Ubiquitin-conjugating enzyme E2 variant 2 (Ube2v2) in Rattus norvegicus

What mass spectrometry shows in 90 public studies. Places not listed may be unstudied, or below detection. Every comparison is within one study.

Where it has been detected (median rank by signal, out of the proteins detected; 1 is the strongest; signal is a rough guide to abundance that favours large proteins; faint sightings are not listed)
- cultured neuronal cells: #260 of 6300 (1 study)
- cerebellar white matter: #230 of 4900 (1 study)
- spinal cord: #260 of 5500 (4 studies, 160 to 400)
- cerebral cortex: #230 of 3900 (1 study)
- cerebellum molecular layer: #320 of 5100 (1 study)
- INS-1 832/13 cells: #260 of 3200 (1 study)
- oligodendrocyte precursor cells: #280 of 3400 (1 study)
- lung: #360 of 5100 (3 studies, 230 to 390)
- nucleus accumbens: #410 of 5900 (2 studies, 360 to 460)
- spleen: #320 of 2600 (1 study)
- testis: #350 of 2900 (3 studies, 290 to 380)
- submandibular gland: #470 of 4700 (1 study)
- glomerulus: #570 of 6200 (1 study)
- lateral septum: #450 of 3800 (1 study)
- skeletal muscle: #380 of 2600 (2 studies, 380 to 390)
- muscle: #290 of 1400 (1 study)
- NR8383 cells: #470 of 3700 (2 studies, 440 to 510)
- kidney: #570 of 5100 (5 studies, 530 to 730)
- retina: #220 of 690 (1 study)
- hippocampus: #630 of 4200 (10 studies, middle half 520 to 1500)
- NR8383 macrophages: #350 of 1300 (1 study)
- tibialis anterior muscle: #250 of 640 (1 study)
- blood: #360 of 1400 (1 study)
- kidney tubules: #780 of 5900 (1 study)
- medial prefrontal cortex: #690 of 4500 (1 study)
- heart: #710 of 4400 (7 studies, 430 to 3700)
- urine: #470 of 1900 (1 study)
- cerebrospinal fluid: #380 of 990 (1 study)
- C6 cells: #440 of 1300 (1 study)
- cortical neurons: #830 of 4700 (1 study)
- brain: #710 of 3000 (8 studies, middle half 410 to 1600)
- spermatids: #840 of 4200 (1 study)
- spermatocytes: #880 of 4300 (1 study)
- plantaris muscle: #470 of 1100 (1 study)
- spinal dorsal horn: #620 of 1700 (1 study)
- cardiomyocytes: #1000 of 4000 (3 studies, 730 to 1300)
- ependymal cells: #560 of 1100 (1 study)
- liver: #1000 of 3400 (9 studies, middle half 640 to 1500)
- RCS cells: #1100 of 3400 (1 study)
- heart ventricle: #1000 of 2100 (1 study)
- Sertoli cells: #1400 of 4400 (1 study)
- PC12 cells: #1300 of 3600 (3 studies, 310 to 1300)
- visual cortex: #950 of 1900 (1 study)
- atrial cardiomyocytes: #1400 of 4400 (1 study)
- trigeminal ganglion: #1500 of 4800 (1 study)
- INS-1E cells: #1900 of 6300 (2 studies, 1400 to 2400)
- thymus: #1500 of 3800 (1 study)
- cochlea: #1200 of 2000 (1 study)
- heart left ventricle: #1700 of 3600 (2 studies, 1200 to 2100)
- neocortex: #1600 of 3300 (1 study)
- frontal cortex: #2100 of 5800 (2 studies, 630 to 3600)
- right ventricle: #1600 of 3200 (2 studies, 650 to 2600)
- heart primordium: #2600 of 7200 (1 study)
- prostate: #2000 of 3900 (1 study)
- R28 cells: #2100 of 4200 (1 study)
- primitive heart tube: #2800 of 7100 (1 study)
- neurointermediate lobe of pituitary: #2800 of 7400 (2 studies, 1600 to 4100)
- medial amygdala: #2200 of 4500 (1 study)
- left atrium: #2700 of 5600 (1 study)
- left ventricle: #2800 of 5400 (1 study)
- INS-1 cells: #2800 of 5000 (1 study)
- right atrium: #3200 of 5700 (1 study)
- bone marrow mesenchymal stromal cells: #4800 of 7300 (1 study)

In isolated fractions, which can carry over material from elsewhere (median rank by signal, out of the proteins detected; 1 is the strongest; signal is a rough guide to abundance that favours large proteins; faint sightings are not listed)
- PC12 cells, culture medium: #360 of 1600 (2 studies, 350 to 380)
- striatum, membranes: #600 of 2400 (1 study)
- INS-1E cells, cytoplasm: #1300 of 6800 (1 study)
- hippocampus, synaptoneurosomes: #980 of 3800 (1 study)

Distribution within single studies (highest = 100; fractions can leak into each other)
- fractions of INS-1E cells: cytoplasm 100, whole 42

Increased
- membrane-enriched fraction of rat L6 myoblast cell line differentiated into myotubes | 7-day myotubes vs undifferentiated myoblasts | 1.8× (n=3)

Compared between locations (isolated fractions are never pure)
- femoral bone tissue of rats | defect callus with scaffold vs contralateral bone, diabetic rats, 21 days | 1.5× higher (n=4)
- Rattus norvegicus INS-1E cells | cytoplasm vs total lysate | 1.9× higher (n=3)
- Rattus norvegicus INS-1E cells | membrane fraction vs total lysate | quantified only in total (n=3)
- Rattus norvegicus | liver vs brain | 2.7× lower (n=8, technical repeats)
- Rattus norvegicus | skeletal muscle vs liver, both fresh frozen | 2× higher (n=4)
- Rattus norvegicus | leg muscle vs kidney | 1.9× higher (n=4)
- Rattus norvegicus | testis vs kidney | 2× higher (n=4)